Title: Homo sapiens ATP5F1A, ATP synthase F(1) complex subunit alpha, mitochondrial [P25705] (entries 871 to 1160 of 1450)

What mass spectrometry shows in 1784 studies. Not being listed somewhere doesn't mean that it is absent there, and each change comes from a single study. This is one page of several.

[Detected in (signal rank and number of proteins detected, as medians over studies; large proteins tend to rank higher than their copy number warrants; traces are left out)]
gingival crevicular fluid (Homo sapiens with microbial community) — rank 220 of 2500 (1 study)
arterial media — rank 120 of 670 (1 study)
TIG-3 cells — rank 380 of 6700 (1 study)
lung fibroblasts on scaffold — rank 93 of 390 (1 study)
OE33 cells — rank 320 of 4600 (2 studies, 160 to 490)
stratum corneum — rank 280 of 3500 (1 study)
HCT-15 cells — rank 370 of 5900 (2 studies, 73 to 660)
LN-229 cells — rank 210 of 2000 (2 studies, 77 to 350)
MDA-MB-231-LM2 cells — rank 370 of 5600 (1 study)
seminal vesicle — rank 210 of 1800 (1 study)
saliva (microbial community with Homo sapiens) — rank 170 of 1100 (1 study)
peritoneum — rank 93 of 320 (1 study)
vertebral bone — rank 99 of 360 (1 study)
RERF-LC-KJ cells — rank 300 of 3300 (1 study)
intracranial artery — rank 110 of 420 (1 study)
bone marrow mesenchymal progenitor cells — rank 310 of 3500 (1 study)
maternal-fetal contact region — rank 190 of 1200 (1 study)
sputum — rank 230 of 1800 (3 studies, 200 to 620)
leukocytes — rank 160 of 880 (1 study)
cartilage — rank 140 of 620 (1 study)
tear fluid — rank 300 of 3000 (5 studies, 130 to 960)
femoral artery — rank 340 of 3600 (1 study)
outer annulus fibrosus — rank 230 of 1500 (1 study)
semen — rank 250 of 1800 (1 study)
embryo — rank 210 of 1200 (1 study)
carotid artery — rank 220 of 1300 (2 studies, 200 to 230)
feces (microbial community with Homo sapiens) — rank 82 of 180 (2 studies, 58 to 100)
red blood cells — rank 140 of 480 (3 studies, 91 to 260)
AML blasts — rank 480 of 5800 (2 studies, 45 to 910)
thrombus — rank 270 of 1800 (2 studies, 140 to 390)
umbilical artery — rank 140 of 500 (1 study)
uterine fluid — rank 310 of 2400 (1 study)
blood — rank 380 of 3400 (1 study)
mural thrombus — rank 280 of 1700 (1 study)
upper respiratory tract swabs (Homo sapiens with Severe acute respiratory syndrome coronavirus 2) — rank 240 of 1200 (1 study)
NLF cells — rank 410 of 3600 (1 study)
pancreatic cancer cell lines — rank 410 of 3500 (1 study)
pancreatic stellate cells — rank 360 of 2600 (2 studies, 68 to 650)
LN-18 cells — rank 340 of 2300 (1 study)
WM989-A6-G3 cells — rank 120 of 280 (1 study)
ocular surface — rank 290 of 1600 (1 study)
tear fluid and conjunctival cells — rank 250 of 1100 (1 study)
buccal epithelial cells — rank 160 of 440 (1 study)
bronchoalveolar lavage fluid — rank 470 of 3200 (2 studies, 75 to 860)
urine — rank 310 of 1400 (4 studies, 170 to 370)
pancreatic ductal adenocarcinoma xenograft (Homo sapiens with Mus musculus) — rank 470 of 2800 (1 study)
bile — rank 400 of 2000 (2 studies, 390 to 410)
abdominal aorta — rank 220 of 600 (1 study)
inner limiting membrane — rank 240 of 670 (1 study)
lymph node perfusate — rank 370 of 1500 (1 study)
LM2 cells — rank 830 of 7400 (1 study)
C-33 A cells — rank 390 of 1400 (1 study)
lens — rank 330 of 980 (1 study)
inner annulus fibrosus — rank 330 of 970 (1 study)
PANC-1 and stellate cell co-culture — rank 510 of 2200 (1 study)
B-ALL cells — rank 500 of 1800 (1 study)
seminal plasma — rank 330 of 780 (1 study)
3D intestinal model (Homo sapiens with Entamoeba histolytica) — rank 410 of 1200 (1 study)
NP/inner annulus fibrosus — rank 380 of 990 (1 study)
menstrual blood-derived mesenchymal stem cells — rank 440 of 1300 (1 study)
amniotic fluid cells — rank 580 of 2200 (2 studies, 47 to 1100)
vertebral bone marrow — rank 340 of 760 (1 study)
saliva — rank 350 of 780 (4 studies, 170 to 530)
surgical drain fluid — rank 590 of 1700 (1 study)
3D intestinal model — rank 480 of 1100 (1 study)
nucleus pulposus — rank 460 of 830 (1 study)
blood plasma — rank 450 of 780 (2 studies, 270 to 640)
mammary xenograft tumor (Homo sapiens with Mus musculus) — rank 1500 of 8100 (1 study)
blood serum — rank 520 of 980 (2 studies, 300 to 730)
aqueous humor — rank 660 of 1500 (2 studies, 580 to 740)
dermal interstitial fluid — rank 630 of 1300 (1 study)
drain fluid — rank 720 of 1500 (1 study)
reticulocytes — rank 740 of 1200 (1 study)
mammary epithelial and breast cancer cell lines — rank 1600 of 4300 (1 study)
dental plaque (microbial community with Homo sapiens) — rank 1600 of 2500 (1 study)

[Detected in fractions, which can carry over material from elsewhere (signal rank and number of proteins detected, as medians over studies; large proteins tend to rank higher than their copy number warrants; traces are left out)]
K562 cells, mitochondria — rank 1 of 3100 (1 study)
K562 cells, mitochondria insoluble fraction — rank 1 of 2700 (1 study)
substantia nigra, synaptosomes — rank 2 of 1100 (1 study)
glomerulus, cellular fraction — rank 3 of 2300 (1 study)
RPMI 8226 cells, cell surface — rank 4 of 2900 (2 studies, 3 to 4)
T47D cells, mitochondria — rank 3 of 2100 (1 study)
kidney tubulointerstitium, cellular fraction — rank 3 of 2000 (1 study)
HCT116 cells, mitochondria — rank 3 of 1900 (2 studies, 2 to 4)
induced pluripotent stem cells, mitochondria-enriched membranes — rank 5 of 3300 (1 study)
retina, RIPA buffer extract — rank 6 of 4600 (1 study)
HEK293 cells, mitochondria — rank 5 of 2900 (7 studies, 2 to 21)
HAP1 cells, mitochondria — rank 5 of 2700 (1 study)
fibroblasts, mitochondria — rank 5 of 2300 (1 study)
umbilical vein endothelial cells, mitochondria — rank 6 of 2900 (1 study)
HEK293T cells, mitochondria — rank 6 of 2800 (3 studies, 3 to 7)
U2OS cells, mitochondria-enriched membranes — rank 8 of 3900 (1 study)
MDA-MB-231 cells, mitochondria — rank 6 of 2100 (1 study)
U2OS cells, mitochondrial membranes — rank 8 of 3600 (1 study)
RS4;11 cells, cell surface — rank 8 of 2600 (1 study)
U2OS cells, mitochondria — rank 8 of 2100 (1 study)
adipocytes, mitochondria — rank 8 of 2000 (1 study)
MDA-MB-231 cells, membranes — rank 12 of 4300 (1 study)
glioblastoma cells, mitochondria-associated membranes — rank 16 of 7500 (1 study)
kidney organoids, cellular fraction — rank 12 of 4100 (1 study)
cerebral cortex, synaptoneurosomes — rank 14 of 5400 (1 study)
PC-3 cells, membranes — rank 13 of 4600 (1 study)
L363 cells, cell surface — rank 11 of 3000 (1 study)
IMR-5 cells, plasma membrane — rank 14 of 4500 (1 study)
fibroblasts, mitochondria-enriched membranes — rank 12 of 3100 (1 study)
trophectoderm stem cells, nanovesicles — rank 11 of 2100 (1 study)
SK-N-BE(2)-C cells, plasma membrane — rank 17 of 4900 (1 study)
substantia nigra, neuromelanin granules — rank 11 of 1800 (1 study)
HEK293F cells, microsomes — rank 16 of 3500 (1 study)
K562 cells, lysosomes — rank 17 of 3700 (1 study)
hippocampus, RIPA buffer extract — rank 18 of 4200 (1 study)
fetal cortex cerebroids, soluble ECM fraction — rank 15 of 2800 (1 study)
MCF-12F cells, mitochondria — rank 13 of 2100 (1 study)
activated naive B cells, membranes — rank 5 of 290 (1 study)
placental mesenchymal stromal cells, extracellular vesicles — rank 9 of 880 (1 study)
NCI-H358 cells in decellularized lung scaffold, extracellular matrix extract (Homo sapiens with Rattus norvegicus) — rank 17 of 3000 (1 study)
AMO-1 cells, cell surface — rank 17 of 2600 (3 studies, 4 to 29)
skeletal muscle, mitochondria-enriched fraction — rank 11 of 1100 (1 study)
MIA PaCa-2 cells, membranes — rank 16 of 2300 (1 study)
spinal cord, synaptoneurosomes — rank 25 of 5500 (1 study)
EBV B lymphoblastoid cells, cell surface — rank 18 of 2700 (1 study)
SH-SY5Y cells, extracellular neuromelanin-like granules — rank 15 of 1900 (1 study)
umbilical vein endothelial cells, mitochondria (Homo sapiens with Acinetobacter baumannii) — rank 18 of 2600 (1 study)
IMR-90 cells, soluble fraction — rank 31 of 7100 (1 study)
substantia nigra pars compacta, neuromelanin granules — rank 13 of 1200 (1 study)
retinal pigment epithelium, mitochondria-enriched fraction — rank 25 of 4100 (1 study)
HEK293 cells, soluble fraction — rank 26 of 4300 (1 study)
liver, low-speed pellet — rank 24 of 3600 (1 study)
stomach, ultrafiltrate below 10 kDa — rank 17 of 1700 (1 study)
ARH-77 cells, cell surface — rank 21 of 2500 (1 study)
myeloma plasma cells, cell surface — rank 19 of 2000 (1 study)
K562 cells, NP-40-soluble fraction — rank 33 of 5400 (1 study)
retina, lysis buffer extract — rank 30 of 4400 (1 study)
SK-N-AS cells, plasma membrane — rank 30 of 4400 (1 study)
MOLM-13 cells, mitochondria — rank 21 of 2100 (1 study)
liver, microsomes — rank 29 of 3800 (1 study)
stomach, ultrafiltrate fraction (<10 kDa) — rank 10 of 410 (1 study)
Huh7 cells, cytoplasm — rank 39 of 5700 (1 study)
HCT116 cells, membranes — rank 29 of 3100 (2 studies, 21 to 37)
engineered vascular tissue, ECM-enriched extract (guanidine) — rank 47 of 7800 (1 study)
foreskin fibroblasts, cytoplasm — rank 41 of 5900 (1 study)
Kelly cells, plasma membrane — rank 31 of 3400 (1 study)
BEL-1 cells, cell surface — rank 26 of 2300 (1 study)
LAPC-4 cells, extracellular vesicles — rank 41 of 5600 (1 study)
kidney organoids, extracellular matrix — rank 34 of 3500 (1 study)
MCF7 cells, nucleus — rank 18 of 980 (1 study)
K562 cells, mitochondria soluble fraction — rank 27 of 2200 (1 study)
rhabdomyosarcoma cells, membranes — rank 39 of 4500 (1 study)
MCF7 cells, membrane and organelle fraction — rank 25 of 1800 (1 study)
NCCIT cells, membranes — rank 35 of 3400 (1 study)
IMR-90 cells, insoluble fraction — rank 52 of 7300 (1 study)
kidney tubulointerstitium, extracellular matrix-enriched fraction — rank 24 of 1500 (1 study)
SUP-B15 cells, cell surface — rank 30 of 2300 (1 study)
Jurkat cells, nucleus — rank 28 of 1900 (1 study)
KOPN-8 cells, cell surface — rank 30 of 2100 (1 study)
engineered vascular tissue, soluble extract — rank 59 of 8100 (1 study)
angular gyrus, Sarkosyl-soluble fraction — rank 42 of 4000 (1 study)
HEK293T cells, lysosomes — rank 35 of 2700 (1 study)
BV-173 cells, cell surface — rank 35 of 2500 (1 study)
melanoma cells, 40S ribosomal subunits — rank 15 of 460 (1 study)
HEK293T cells, mitoribosomes — rank 17 of 580 (1 study)
HEK293 cells, exported nanoparticle-condensate complexes — rank 36 of 2500 (1 study)
IMR-90 cells, lysosomes — rank 26 of 1300 (1 study)
cerebral cortex, microvessels — rank 56 of 6100 (1 study)
BEAS-2B cells, cytoplasm — rank 45 of 3800 (1 study)
endothelial cells, insoluble aggregate fraction — rank 7 of 90 (1 study)
dermal fibroblasts, extracellular matrix — rank 28 of 1400 (1 study)
gastric mucus, mucus — rank 24 of 970 (1 study)
brain white matter, myelin — rank 54 of 4600 (1 study)
MCF-7 cells, extracellular vesicles — rank 37 of 2100 (3 studies, 35 to 270)
parietal cortex, extracellular matrix — rank 20 of 590 (1 study)
NCI-H358 tumoroids, extracellular matrix extract — rank 42 of 2500 (1 study)
HEK293T cells, polyG inclusions — rank 19 of 520 (1 study)
HAP1 cells, nucleus — rank 42 of 2400 (1 study)
cerebral cortex, insoluble fraction — rank 30 of 1200 (1 study)
white matter, extracellular vesicles — rank 52 of 3500 (1 study)
cerebral cortex, sarkosyl-insoluble fraction — rank 38 of 1800 (1 study)
iPSC-derived cortical neurons, insoluble fraction — rank 51 of 3200 (1 study)
SHEP21N cells, membranes — rank 51 of 3200 (1 study)
cerebral cortex, synaptosomes — rank 27 of 840 (1 study)
PC-3 cells, extracellular vesicles — rank 57 of 3600 (1 study)
Caco-2 cells, membranes — rank 49 of 2600 (1 study)
SH-SY5Y cells, plasma membrane — rank 65 of 4600 (1 study)
brain, sarkosyl-insoluble fraction — rank 49 of 2500 (1 study)
omentum, extracellular matrix — rank 27 of 730 (1 study)
TOM-1 cells, cell surface — rank 48 of 2300 (1 study)
appendix, lysosome-enriched fraction — rank 47 of 2100 (1 study)
16HBE14o- cells, microvesicles — rank 63 of 3800 (1 study)
HIPEC cells, extracellular vesicles — rank 49 of 2200 (1 study)
monocyte-derived macrophages, cell surface — rank 32 of 890 (1 study)
neuroblastoma xenograft, plasma membrane — rank 70 of 4300 (1 study)
KE-37 cells, centrosomes — rank 60 of 3000 (1 study)
iPSC-derived cardiac fibroblast matrix, decellularized extracellular matrix — rank 84 of 5700 (1 study)
BLaER1 cells, chromatin — rank 77 of 4800 (1 study)
SEM cells, cell surface — rank 55 of 2400 (1 study)
fetal cortex cerebroids, cellular CHAPS-soluble fraction — rank 59 of 2700 (1 study)
SK-BR-3 cells, membranes — rank 57 of 2500 (1 study)
HCT116 cells, nucleus — rank 64 of 3100 (4 studies, 7 to 480)
skin, amyloid fibril extract — rank 50 of 1900 (1 study)
frontal cortex, extracellular matrix — rank 35 of 900 (1 study)
RPE1 cells, chromatin — rank 81 of 4600 (1 study)
HEK293 cells, nucleoplasm — rank 73 of 3700 (2 studies, 31 to 120)
liver, RIPA-insoluble fraction — rank 48 of 1600 (1 study)
metastatic melanoma tissue, extracellular vesicles — rank 95 of 6000 (1 study)
fibroblasts, organelles — rank 100 of 6700 (1 study)
fetal cortex cerebroids, insoluble extracellular matrix fraction — rank 64 of 2500 (1 study)
NGP cells, plasma membrane — rank 97 of 5500 (1 study)
podocytes, integrin adhesion complexes — rank 22 of 280 (1 study)
fibroblasts, organelles (Homo sapiens with Murine respirovirus) — rank 110 of 6700 (1 study)
MM.1S cells, cell surface — rank 73 of 2900 (1 study)
REH cells, cell surface — rank 66 of 2300 (1 study)
K562 cells, lysosomal insoluble fraction — rank 84 of 3600 (1 study)
HEK293T cells, FUS droplets — rank 70 of 2400 (1 study)
angular gyrus, sarkosyl-insoluble fraction — rank 130 of 7500 (1 study)
trophectoderm stem cells, cell surface — rank 47 of 1000 (1 study)
pancreatic cancer cell lines, nucleus — rank 79 of 2800 (1 study)
HepG2 cells, mitochondria — rank 61 of 1700 (1 study)
breast, extracellular matrix — rank 36 of 540 (1 study)
KM12L4a cells, culture medium — rank 82 of 2700 (1 study)
LNCaP cells, extracellular vesicles — rank 97 of 3800 (1 study)
brain, extracellular matrix — rank 55 of 1200 (1 study)
KBM-7 cells, chromatin — rank 91 of 3200 (1 study)
HUVEC, extracellular matrix deposit — rank 66 of 1700 (1 study)
glomerulus, extracellular matrix-enriched fraction — rank 53 of 1100 (1 study)
cerebral organoids, extracellular vesicles — rank 58 of 1300 (1 study)
spinal cord, insoluble fraction — rank 43 of 690 (1 study)
H9 embryonic stem cells, acid extractome — rank 18 of 110 (1 study)
T128 cells, cell surface — rank 90 of 2800 (1 study)
RPE-1 cells, cell-derived extracellular matrix — rank 60 of 1200 (1 study)
vascular smooth muscle cells, extracellular matrix — rank 39 of 480 (1 study)
liver, RIPA-soluble fraction — rank 87 of 2200 (1 study)
lung adenocarcinoma cell lines, membranes — rank 86 of 2200 (1 study)
brain microvessels, microvessels — rank 74 of 1600 (1 study)
virions (Human betaherpesvirus 5 with Homo sapiens) — rank 90 of 2300 (2 studies, 77 to 100)
HT-1197 cells, amyloid fraction — rank 74 of 1500 (1 study)
SH-SY5Y cells, cell surface — rank 93 of 2300 (1 study)
iPSC-derived motor neurons, synaptosomes — rank 110 of 3300 (1 study)
NLF cells, plasma membrane — rank 130 of 4300 (1 study)
HEK293 cells, polysome fractions 9-10 — rank 100 of 2900 (1 study)
HCT116 cells, cytoplasm — rank 100 of 2700 (1 study)
apoptotic bodies, extracellular vesicles — rank 95 of 2200 (1 study)
H1299 cells, nuclear inclusions — rank 120 of 3300 (1 study)
HEK293T cells, gel filtration complex fractions — rank 80 of 1500 (1 study)
fibroblasts, nucleus — rank 180 of 6600 (1 study)
DOK cells, migrasomes — rank 100 of 2300 (1 study)
HIPEC cells, extracellular vesicles (Homo sapiens with Human betaherpesvirus 5) — rank 110 of 2300 (1 study)
HBEC34-KT cells, culture medium — rank 160 of 5000 (1 study)
MIA PaCa-2 cells, cell surface — rank 85 of 1300 (1 study)
cerebellum, extracellular matrix — rank 46 of 390 (1 study)
UM-UC-3 cells, extracellular matrix — rank 60 of 650 (1 study)
middle frontal gyrus, membranes — rank 97 of 1700 (1 study)
hippocampus, extracellular matrix — rank 53 of 500 (1 study)
P493-6 cells, membranes — rank 130 of 2700 (1 study)
fibroblasts, nucleus (Homo sapiens with Murine respirovirus) — rank 200 of 6600 (1 study)
BJ fibroblasts, protein aggregates — rank 95 of 1500 (1 study)
bronchial epithelial cells, mucus — rank 160 of 4000 (1 study)
KG-1a cells, SMA-resistant membranes — rank 130 of 2700 (1 study)
NB-EBC1 cells, plasma membrane — rank 180 of 5000 (1 study)
platelets, extracellular vesicles — rank 74 of 810 (1 study)
blood plasma, extracellular vesicles — rank 110 of 1700 (4 studies, 37 to 170)
prefrontal cortex, large extracellular vesicles — rank 86 of 1100 (1 study)
aortic valve, core matrisome extract — rank 73 of 740 (1 study)
Jurkat cells, SMA-resistant membranes — rank 100 of 1500 (1 study)
brain tumor, extracellular matrix — rank 50 of 340 (1 study)
Jurkat cells, extracellular vesicles — rank 180 of 4600 (1 study)
U2OS cells, nucleus — rank 150 of 3100 (1 study)
NBL-S cells, plasma membrane — rank 190 of 4800 (1 study)
virions (Zaire ebolavirus with Homo sapiens) — rank 160 of 3300 (1 study)
myoblasts, membranes — rank 150 of 3000 (1 study)
BEAS-2B cells, nucleus — rank 170 of 3600 (1 study)
OMM2.5 cells, extracellular vesicles — rank 110 of 1600 (1 study)
HL-60 cells, SMA-resistant membranes — rank 110 of 1400 (1 study)
MRC-5 cells, membranes — rank 120 of 1800 (2 studies, 34 to 220)
pancreatic cancer cell lines, cell surface — rank 180 of 3600 (1 study)
activated naive B cells, organelles — rank 64 of 470 (1 study)
H69AR cells, membranes — rank 85 of 830 (1 study)
caudate nucleus, extracellular vesicles — rank 86 of 840 (1 study)
HD-MB03 cells, nucleus — rank 140 of 2200 (1 study)
pancreatic stellate cells, cell surface — rank 130 of 1800 (1 study)
left ventricle, extracellular matrix — rank 43 of 190 (1 study)
SU-DHL-5 cells, chromatin — rank 190 of 3400 (1 study)
prefrontal cortex, extracellular vesicles — rank 94 of 820 (1 study)
prefrontal cortex, extracellular matrix — rank 61 of 350 (1 study)
hippocampus, extracellular vesicles — rank 97 of 870 (1 study)
placenta, extracellular matrix — rank 110 of 1100 (1 study)
skin, cellular extract — rank 130 of 1500 (1 study)
CD138+ myeloma plasma cells, cell surface — rank 77 of 510 (1 study)
HEK293T cells, microsomes — rank 280 of 6400 (1 study)
bone marrow, extracellular vesicles — rank 110 of 950 (1 study)
HEK293 cells, polysome fractions 11-20 — rank 170 of 2300 (1 study)
THP-1 macrophages, lipid droplets — rank 140 of 1600 (1 study)